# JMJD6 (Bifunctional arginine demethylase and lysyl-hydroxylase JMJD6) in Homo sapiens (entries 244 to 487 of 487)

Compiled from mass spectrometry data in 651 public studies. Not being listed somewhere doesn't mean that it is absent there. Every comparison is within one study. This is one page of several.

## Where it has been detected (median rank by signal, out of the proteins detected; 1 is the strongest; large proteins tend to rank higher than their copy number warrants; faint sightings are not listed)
• dermal fibroblasts | #3400 of 6400 (3 studies, 3200 to 4100)
• MV4-11 cells | #3600 of 7000 (4 studies, 3200 to 4100)
• dental pulp stem cells | #2800 of 4400 (1 study)
• pancreatic duct-like organoids | #2600 of 3900 (1 study)
• THP-1 macrophages | #3100 of 5200 (4 studies, 1900 to 3400)
• stem cell-derived islets | #2900 of 4700 (1 study)
• monocyte-derived mature dendritic cells (Homo sapiens with Human alphaherpesvirus 1) | #2600 of 3900 (1 study)
• KBM-7 cells | #3700 of 7500 (1 study)
• mammary epithelial and breast cancer cell lines | #2800 of 4300 (1 study)
• RPMI-8226 cells | #3400 of 6200 (2 studies, 2900 to 3800)
• blood platelets | #2700 of 4100 (1 study)
• CHME3 cells | #2600 of 3800 (1 study)
• THP-1 cells | #3300 of 5900 (11 studies, middle half 2400 to 3700)
• cardiac organoids | #3100 of 5200 (2 studies, 2400 to 3800)
• iPSC-derived cardiomyocytes | #3400 of 6400 (4 studies, 2000 to 3700)
• HPAC cells | #3400 of 6100 (1 study)
• SET-2 cells | #3300 of 5900 (1 study)
• brain microvascular endothelial cells | #3100 of 5300 (3 studies, 2200 to 3700)
• skin organoid epidermis | #3600 of 7100 (1 study)
• breast tumor | #2800 of 4100 (1 study)
• colorectal tumor | #3900 of 8000 (2 studies, 2000 to 5700)
• SK-N-BE(2) cells | #3500 of 6600 (2 studies, 3000 to 4000)
• ovarian clear cell carcinoma cells | #3400 of 6100 (1 study)
• OVCAR-3 cells | #4000 of 8700 (2 studies, 3800 to 4300)
• SK-OV-3 cells | #3000 of 4900 (1 study)
• HFFF2 cells (Homo sapiens with Human betaherpesvirus 5) | #3600 of 6800 (1 study)
• HUVEC | #3800 of 7500 (4 studies, 2700 to 4400)
• cortical organoids | #3000 of 4900 (3 studies, 2600 to 3300)
• naive pluripotent stem cells | #2900 of 4300 (1 study)
• U-937 cells | #3400 of 6100 (4 studies, 1900 to 4000)
• CD4+ T cells | #3800 of 7700 (2 studies, 3000 to 4600)
• germinal vesicle oocytes | #3400 of 6000 (1 study)
• blood outgrowth endothelial cells | #4000 of 8300 (1 study)
• BT-474 cells | #3300 of 5800 (4 studies, 1900 to 4100)
• kidney tubular epithelial cells | #4200 of 9200 (1 study)
• Kasumi-1 cells | #3400 of 5900 (1 study)
• 2-cell embryo | #3400 of 6100 (1 study)
• cancer cell lines | #3700 of 6900 (2 studies, 2900 to 4500)
• SUM159PT cells | #3400 of 6000 (4 studies, 2000 to 4500)
• liver endothelial cells | #4100 of 8400 (1 study)
• Flp-In T-REx 293 cells | #4100 of 8300 (1 study)
• placenta barrier model | #3800 of 7000 (1 study)
• double-positive cells | #3400 of 5800 (1 study)
• PL-21 cells | #3400 of 5700 (1 study)
• osteoblasts | #3800 of 7100 (1 study)
• Ishikawa cells | #3700 of 6800 (1 study)
• leukemic stem/progenitor cells | #4000 of 7800 (1 study)
• A549 cells (Homo sapiens with Influenza B virus) | #3300 of 5300 (1 study)
• MDA-MB-468 cells | #3700 of 6700 (3 studies, 3200 to 4600)
• MCF10A cells | #3900 of 7300 (4 studies, 2900 to 4400)
• NCI-H23 cells | #3600 of 6100 (2 studies, 2100 to 5000)
• articular chondrocytes | #3900 of 7200 (1 study)
• induced pluripotent stem cells | #4100 of 7800 (9 studies, middle half 3600 to 4600)
• induced neurons | #4000 of 7600 (3 studies, 3200 to 6800)
• CaOV3 cells | #3300 of 5000 (1 study)
• OCI-AML5 cells | #3500 of 5900 (1 study)
• choroid plexus organoids | #3700 of 6300 (1 study)
• mesenchymal stem cells | #3900 of 6900 (2 studies, 3200 to 4500)
• HEK293T cells (Homo sapiens with Severe acute respiratory syndrome coronavirus 2) | #3400 of 5200 (1 study)
• myocardium | #3600 of 6000 (1 study)
• tumor pericytes | #3500 of 5600 (1 study)
• mobilized peripheral blood CD34+ cells | #4300 of 8300 (1 study)
• dermal microvascular endothelial cells | #3800 of 6700 (2 studies, 3400 to 4300)
• ML-2 cells | #3600 of 5800 (1 study)
• PLB-985 cells | #3600 of 5900 (1 study)
• SKM-1 cells | #3600 of 6000 (1 study)
• HaCaT cells (Homo sapiens with Human alphaherpesvirus 1) | #3600 of 5800 (1 study)
• CD4+CCR6+ T cells | #3300 of 5000 (1 study)
• endothelial colony forming cells | #4300 of 8300 (1 study)
• HEL92.1.7 cells | #3600 of 5800 (1 study)
• Huh7 cells (Homo sapiens with MERS coronavirus) | #3900 of 6900 (1 study)
• skin fibroblasts | #4100 of 7300 (2 studies, 2500 to 5600)
• colorectal cancer organoids | #3800 of 6300 (2 studies, 3200 to 4400)
• OCI-Ly1 cells | #4300 of 7900 (1 study)
• peripheral blood mononuclear cells | #3900 of 6600 (1 study)
• fibroblasts (Homo sapiens with Murine respirovirus) | #4100 of 7300 (1 study)
• fibroblasts | #4100 of 7300 (3 studies, 3100 to 4400)
• SK-MEL-147 cells | #4300 of 8000 (1 study)
• pancreas | #3900 of 6400 (2 studies)
• THP-1 cells (Homo sapiens with Semliki Forest virus) | #3400 of 4900 (1 study)
• umbilical vein endothelial cells | #3800 of 5900 (3 studies, 3400 to 3800)
• LX-2 cells | #4200 of 7300 (2 studies, 3400 to 5000)
• HPAF-II cells | #3400 of 4900 (1 study)
• EOL-1 cells | #3800 of 5900 (1 study)
• cerebral organoids | #4000 of 6500 (4 studies, 2300 to 4500)
• iPSC-derived midbrain dopaminergic neurons | #4100 of 6800 (2 studies, 3800 to 4400)
• SNU-C5 cells (Homo sapiens with Escherichia coli) | #4700 of 9100 (1 study)
• SKOV3-IP1 cells | #3900 of 6300 (1 study)
• pancreatic islets | #4100 of 6900 (1 study)
• WM239A cells | #4200 of 7200 (1 study)
• exocrine pancreas | #4100 of 6700 (1 study)
• glioblastoma cells | #4300 of 7200 (3 studies, 1800 to 4500)
• NB4 cells | #3900 of 6000 (1 study)
• jejunal enteroids | #4200 of 6700 (1 study)
• liver metastasis | #4300 of 7000 (1 study)
• SD-1 cells | #3800 of 5700 (1 study)
• hESC-derived organoids | #4300 of 7200 (1 study)
• neural progenitor cells | #4200 of 6700 (2 studies, 4000 to 4300)
• embryonic stem cells | #4600 of 8100 (4 studies, 4100 to 5900)
• bronchial epithelial cells (Homo sapiens with Severe acute respiratory syndrome coronavirus 2) | #3700 of 5400 (1 study)
• Panc 10.05 cells | #3800 of 5500 (1 study)
• SNU-C5 cells | #4600 of 8000 (1 study)
• pluripotent stem cells | #3800 of 5600 (1 study)
• bronchial epithelial cells (Homo sapiens with Severe acute respiratory syndrome-related coronavirus) | #3800 of 5400 (1 study)
• ARPE-19 cells | #4700 of 8300 (1 study)
• HFFF-TERT fibroblasts (Homo sapiens with human cytomegalovirus) | #3900 of 5800 (1 study)
• IMR-90 cells | #4500 of 7500 (1 study)
• NCI-H1975 cells | #4700 of 7900 (1 study)
• KG-1 cells | #4100 of 6000 (1 study)
• lung | #5200 of 9800 (2 studies, 4100 to 6300)
• iPSC-derived macrophages | #5000 of 9100 (1 study)
• iPSC-derived neural cells | #4800 of 8300 (1 study)
• iPSC-derived astrocytes | #4400 of 6900 (3 studies, 3000 to 4500)
• Ewing sarcoma cells | #4500 of 7300 (1 study)
• VCaP cells | #4500 of 7100 (1 study)
• BLM cells | #4700 of 7700 (1 study)
• intestinal organoid monolayers (Homo sapiens with microbial community) | #4300 of 6300 (1 study)
• iPSC-derived cardiac cells | #4500 of 6800 (1 study)
• cultured adipocytes | #4200 of 6000 (1 study)
• OV231 cells | #4600 of 7200 (1 study)
• K029A cells | #4400 of 6600 (1 study)
• EBC-1 cells | #4600 of 7100 (1 study)
• jejunal mucosa | #4400 of 6400 (1 study)
• skin tumor | #4400 of 6500 (1 study)
• MAST109 cells | #5200 of 8700 (1 study)
• metastatic pancreatic ductal adenocarcinoma tumor | #4600 of 7000 (1 study)
• colon organoids | #4800 of 7400 (1 study)
• patient-derived tumoroids | #4600 of 6600 (1 study)
• embryoid bodies | #4800 of 7200 (1 study)
• liver sinusoidal endothelial cells | #4700 of 6800 (1 study)
• MD55A3 cells | #5000 of 7700 (1 study)
• LS1034 cells | #5300 of 7900 (1 study)
• T-ALL cells | #5200 of 7500 (1 study)
• lentoid bodies | #5700 of 8700 (1 study)
• iPSC-derived neuronal cells | #5300 of 7600 (1 study)
• KCNR cells | #5900 of 8700 (1 study)
• prefrontal cortex | #5800 of 8500 (1 study)
• foreskin fibroblasts | #6200 of 9000 (1 study)

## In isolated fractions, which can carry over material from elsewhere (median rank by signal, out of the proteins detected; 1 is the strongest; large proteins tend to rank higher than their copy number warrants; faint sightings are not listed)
• KU812 cells, RNA-binding proteome | #300 of 1400 (1 study)
• rhabdomyosarcoma cells, membranes | #1100 of 4500 (1 study)
• fibroblasts, cytosol (Homo sapiens with Murine respirovirus) | #1800 of 5900 (1 study)
• fibroblasts, cytosol | #1800 of 6100 (1 study)

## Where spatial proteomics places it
• cytosol | U2OS cells, Flp-In 293 cells, HEK293 cells, CFBE41o- cells, A549 cells
• nucleus | NCI-H1975 cells, NCI-H2009 cells, NCI-H727 cells, SGBS preadipocytes
• nucleosol | HCC827 cells, MCF7 cells, NCI-H322 cells

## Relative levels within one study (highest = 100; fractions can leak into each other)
• pleura cancer cell lines 100, biliary tract cancer cell lines 99, central nervous system cancer cell lines 69, kidney cancer cell lines 66, down to urinary tract cancer cells 38
• MDA-MB-157 cells 100, T47D cells 76, HCC1419 cells 68, HCC38 cells 61, down to HCC1143 cells 49
• HCC2157 cells 100, HCC1599 cells 77, HCC1937 cells 54, MDA-MB-468 cells 44, down to MDA-MB-231 cells 37
• MM6 cells 100, Mono-Mac-6 cells 83, UT-7 cells 80, RS4;11 cells 74, down to KG-1a cells 23
• SK-N-AS cells 100, HEK293T cells 65, CAL-33 cells 65, Jurkat cells 46
• HCT116 cells 100, U2OS cells 77, HEK293T cells 72, RPE1 cells 43
• HLE cells 100, HuH-1 cells 93, HLF cells 80, HuH-6 cells 59, down to SNU-387 cells 26
• SK-MEL-2 cells 100, K562 cells 87, NCI-H2030 cells 75, LPS141 cells 67, down to MCF7 cells 37
• PANC-1 cells 100, MIA PaCa-2 cells 92, AsPC-1 cells 68, HPAC cells 62, down to SW1990 cells 15
• HLE cells 100, HuH-1 cells 94, HLF cells 79, Huh-6 cells 60, down to SNU-387 cells 26
• JHOC-5 cells 100, OVSAHO cells 91, NIH:OVCAR-3 cells 83, ES-2 cells 80, down to KURAMOCHI cells 19
• K562 cells 100, NOMO-1 cells 75, MOLM-16 cells 45
• fractions of HEK293T cells: whole 100, microsomes 69, REEP5-positive ER membrane vesicles 50
• fractions of MDA-MB-231 cells: large extracellular vesicles 100, small extracellular vesicles 15, blebbisomes 2, motile vesicles 1

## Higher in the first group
• human A549 cells | NS1 G184R vs NS1 G184 virus (F103/M106 background) | 1.5x (n=6)
• primary B cells isolated from human peripheral blood and cultured | EBV infection (2 days) vs uninfected | 1.8x (n=3)
• primary B cells isolated from human peripheral blood and cultured | EBV infection (4 days) vs uninfected | 1.7x (n=3)
• primary B cells isolated from human peripheral blood and cultured | EBV infection (7 days) vs uninfected | 1.7x (n=3)
• human BT-549 breast cancer cells vs human MCF-10A breast epithelial cells | BT-549 triple-negative breast cancer cells vs non-tumorigenic MCF-10A cells | 4.5x (n=9)
• colorectal carcinoma tissue vs colorectal adenoma tissue | colorectal cancer vs adenoma | 1.7x (n=30)
• human cultured cell line | 17-AAG vs DMSO, in wild-type cells | 1.9x (n=3)
• human HCT116 colorectal cancer cells | BRG1 knockout after 8 months vs early time point | 1.3x (n=2)
• crude chromatin fraction of human HEK293 cells | heat shock vs control | 3.1x (n=3)
• crude chromatin fraction of human HEK293 cells | heat shock followed by recovery vs control | 3.5x (n=3)
• human HFF-1 foreskin fibroblasts | HCMV infection (72 h) vs mock, in wild-type cells | 2.6x (n=4)
• human HFFF-TERT fibroblasts | vaccinia virus 18 h vs 18 h mock | 1.4x (n=3)
• human hiPSC-derived Ngn2-induced neurons vs human hiPSCs | Ngn2-induced neurons (18 days) vs hiPSCs | 23x (n=2)
• H9 human embryonic stem cells differentiating into induced neurons by NGN2 induction | day 2 vs day 0 of neuronal differentiation | 1.3x (n=2)
• H9 human embryonic stem cells differentiating into induced neurons by NGN2 induction | day 12 vs day 0 of neuronal differentiation | 1.3x (n=2)
• human iPSC-derived cells carrying doxycycline-inducible NGN2, cultured feeder-free | day 7 of neuronal induction vs undifferentiated iPSCs | 1.6x (n=3)
• human iPSC-derived cells carrying doxycycline-inducible NGN2, cultured feeder-free | day 14 of neuronal induction vs undifferentiated iPSCs | 1.9x (n=3)
• human iPSC-derived endothelial cells vs human induced pluripotent stem cells | iPSC-derived endothelial cells (day 21) vs undifferentiated iPSCs | 2.6x (n=3)
• human Ff-I01 iPSCs differentiated into hepatocyte-like cells in 2D culture | day 4 of differentiation vs day 0 iPSCs | 3x (n=2)
• human Ff-I01 iPSCs differentiated into hepatocyte-like cells in 2D culture | day 7 of differentiation vs day 0 iPSCs | 2.2x (n=3)
• human Ff-I01 iPSCs differentiated into hepatocyte-like cells in 2D culture | day 9 of differentiation vs day 0 iPSCs | 1.4x (n=3)
• human Ff-I01 iPSCs differentiated into hepatocyte-like cells in 2D culture | day 21 of differentiation vs day 0 iPSCs | 1.6x (n=3)
• liver tissue from patients with hepatocellular carcinoma | hepatocellular carcinoma tumor vs adjacent non-tumor tissue | 5x (n=124)
• human LM3 hepatocellular carcinoma cells | MALAT1 knockdown vs negative control | 1.6x (n=3)
• early-stage non-small cell lung cancer tumours | large cell carcinoma vs adenocarcinoma | 1.4x (n=22)
• FACS-sorted green-labelled human M1B26 cells (transformed MCF10A derivative) vs FACS-sorted red-labelled human MCF10A breast epithelial cells | transformed M1B26 cells vs MCF10A cells | 1.7x (n=5)
• human MCF10A cells | TGF-β1 (10 days) vs untreated | 1.3x (n=2)
• human MCF-7 breast cancer cells FACS-sorted from 3D spheroids | co-culture with neural progenitor cells vs spheroids alone | 1.4x (n=4)
• human MDA-MB-231 breast cancer cells | Melbourne Medium vs conventional DMEM, both in 2D culture | 1.7x (n=4)
• human induced pluripotent stem cell-derived retinal pigment epithelium monolayers | 12 h after enzymatic dissociation vs undissociated monolayer | 1.4x (n=3)
• human SK-N-BE2 neuroblastoma cells | VZV infection (48 h) vs uninfected | 1.9x (n=12)
• human SW620 colorectal adenocarcinoma cells | Pladienolide B (1.5 nM, 48 h) vs untreated | 1.4x (n=3)
• chromatin fraction of human U2OS ARH3 knockout cells | olaparib vs DMSO, both ARH3 knockout with 90 min H2O2 | 1.8x (n=4)

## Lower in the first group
• human A1847 ovarian cancer cells | dBET6-resistant vs parental | 2x (n=4)
• human cultured cell line | CHIP knockout vs wild type, both treated with 17-AAG | 2.1x (n=3)
• cultured human cells | STM METTL3 inhibitor vs DMSO | 1.4x (n=4)
• human HCC827 lung adenocarcinoma cells | gefitinib-resistant HCC827/GR vs parental HCC827 | 1.5x (n=3)
• human HEK293T cells | cysteine-free medium vs complete medium (24 h) | 1.7x (n=4)
• human imBMEP-A immortalized bone marrow erythroid progenitor cells | day 7 vs day 0 of differentiation | 3.6x (n=8)
• human induced pluripotent stem cells 201B7 vs human dermal fibroblasts HDF1388 in culture | iPSC 201B7 vs parental dermal fibroblasts | 1.7x (n=3)
• NP-40-soluble proteins of human K562 cells | heat shock (0 h recovery) vs mock shock | 1.4x (n=3)
• NP-40-soluble proteins of human K562 cells | heat shock (1 h recovery) vs mock shock | 1.4x (n=3)
• immortalized human KM155C25 skeletal muscle satellite cells | differentiation day 2 (48 h) vs proliferating myoblasts (day -1) | 1.4x (n=3)
• immortalized human KM155C25 skeletal muscle satellite cells | differentiation day 3 (72 h) vs proliferating myoblasts (day -1) | 1.4x (n=3)
• immortalized human KM155C25 skeletal muscle satellite cells | differentiation day 4 (96 h) vs proliferating myoblasts (day -1) | 1.4x (n=3)
• human LUHMES cells differentiated towards neurons in culture | day 15 of differentiation vs day 0, wild type | 1.6x (n=3)
• human MCF-7 breast cancer cells | 3T3-L1A-derived extracellular vesicles (2 µg/ml, 48 h) vs untreated | 1.7x (n=9)
• human MCF7 breast cancer cells | long-term estrogen-deprived (LTED) cells in their own estrogen-free medium vs parental cells in normal medium | 1.6x (n=3)
• human MDA-MB-231 breast cancer cells | CD44 siRNA knockdown vs control | 1.3x (n=3)
• human PaTu-8988T pancreatic cancer cells | 5 uM brequinar (24 h) vs DMSO | 1.7x (n=3)
• human PC-3 prostate cancer cells | long-term zinc treatment vs untreated | 2.4x (n=3)
• human PC3 cells | compound T (48 h) vs DMSO | 1.6x (n=3)
• human SH-SY5Y neuroblastoma cells | retinoic acid (7 days) vs vehicle | quantified only in vehicle 7 d (n=3)
• human SH-SY5Y neuroblastoma cells | differentiated vs undifferentiated, wild type | 1.7x (n=3)
• human SH-SY5Y neuroblastoma cells | retinoic acid in 10% FBS for 6 days vs undifferentiated | 2.1x (n=3)
• human SH-SY5Y neuroblastoma cells | retinoic acid then retinoic acid plus TPA in 10% FBS for 6 days vs undifferentiated | 2.2x (n=3)
• human SH-SY5Y neuroblastoma cells | retinoic acid in 3% FBS for 6 days vs undifferentiated | 1.7x (n=3)
• human SH-SY5Y neuroblastoma cells | differentiation for 10 days vs undifferentiated, wild type | 2.2x (n=3)
• human SKOV3-IP1 ovarian cancer cells | 500 nM decitabine vs untreated | 4.2x (n=3)
• human U251 glioblastoma cells under continuous temozolomide treatment | temozolomide for 6 days vs untreated | 2.1x (n=5)

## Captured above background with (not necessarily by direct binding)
• immunoprecipitates from cultured human cells carrying a control Renilla sgRNA | DHX15 pull-down vs control IgG | quantified only in DHX15 IP (n=3)
• anti-GFP pull-downs from human cultured cells | GFP-TAF2-IDR pull-down vs control pull-down | 2.5x (n=4)
• BioID streptavidin pull-downs of BirA*-ARGLU1 from human Flp-In T-REx 293 cells vs streptavidin pull-downs of BirA* control from human Flp-In T-REx 293 cells | BirA*-ARGLU1 pull-down vs BirA* alone, both vehicle-treated | quantified only in ARGLU1 vehicle (n=2)
• BioID streptavidin pull-downs of BirA*-GR from human Flp-In T-REx 293 cells vs streptavidin pull-downs of BirA* control from human Flp-In T-REx 293 cells | BirA*-GR pull-down vs BirA* alone, both with dexamethasone | quantified only in GR Dex (n=2)
• Strep-Tactin pull-downs from human HEK293T cell lysate | H1.2 pull-down vs empty beads | quantified only in H1.2 (n=3)
• anti-V5 pull-downs from human OVCAR5 ovarian cancer cells | V5-CT45 pull-down vs V5 alone | quantified only in OVCAR5 V5-CT45 (n=3)
• streptavidin pull-downs of biotinylated proteins from human RPE1 cells stably expressing mCherry-p62 | miniTurbo-mCherry-p62 proximity labelling vs mCherry-p62 without miniTurbo | 2.3x (n=4)
• BioID proximity-labelled proteins from human T-REx HEK293 cells | NS5 BioID vs negative control | 7.8x (n=4)

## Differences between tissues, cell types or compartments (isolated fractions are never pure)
• Homo sapiens CD4+ T cells | nucleus vs cytosol, resting cells | 2.2x lower (n=3)
• Homo sapiens CD4+ T cells | membrane/organelle fraction vs cytosol, resting cells | 1.6x lower (n=3)
• Homo sapiens | cultured fibroblasts vs cultured keratinocytes | 5.8x higher (n=5)
• Homo sapiens | HCT116 vs HCT15 cells, both with BSA vehicle | 1.6x higher (n=6)
• Homo sapiens HEK293F cells | nuclear fraction vs cytoplasmic fraction | 2.3x lower (n=4)
• human HEK293T cells expressing cleavable epitope-tagged REEP5 | microsomes vs cell lysate | 1.5x lower (n=3)
• Homo sapiens | HLE cells vs PH5CH hepatocytes | 2.1x higher (n=3)
• Homo sapiens | HUVECs vs iPSCs | 2.1x higher (n=3)
• Homo sapiens | hiPS cells vs HEK293 cells, both carrying inducible KRAB-dCas9 | 3.2x lower (n=3)
• Homo sapiens | KURAMOCHI vs OVSAHO cells | 4.9x lower (n=6)
• Homo sapiens | KURAMOCHI vs NIHOVCAR3 cells | 4.4x lower (n=6)
• extracellular vesicles from human MDA-MB-231 breast cancer cells | MoVes vs small EVs | 9.7x lower (n=3)
• Homo sapiens | hSYN1::dTomato+ neurons vs SOX2::EGFP+ progenitors at day 90 | 1.5x higher (n=3)
• Homo sapiens | hSYN1::dTomato+ neurons vs SOX2::EGFP+ progenitors at day 120 | 1.7x higher (n=3)

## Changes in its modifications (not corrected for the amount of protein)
• K145 acetylation (Q6NYC1): human HAP1 cells | HDAC3 knockout with catalytically inactive HDAC3 vs wild type | 1.4x lower (n=3)
• S381 phosphorylation (Q6NYC1): human DLD-1 cells | 10% serum (10 min) vs untreated | 7.7x higher (n=4)
• T388 phosphorylation (Q6NYC1): human BL-2 Burkitt lymphoma cells | 30 min anti-IgM stimulation vs unstimulated, both with DMSO solvent | 2x higher (n=2)